# Os12g0190200 protein (LOC_Os12g08830), Oryza sativa

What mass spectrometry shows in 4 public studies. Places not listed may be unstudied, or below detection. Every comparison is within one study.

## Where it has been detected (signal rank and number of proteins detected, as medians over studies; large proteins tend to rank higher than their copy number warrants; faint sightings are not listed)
leaf (Oryza sativa with Magnaporthe oryzae)	#230 of 2300 (1 study)
leaf	#1200 of 6200 (3 studies, 200 to 1200)
shoot	#1300 of 4300 (1 study)
shoot (Oryza sativa with Rhizoctonia solani)	#1300 of 4300 (1 study)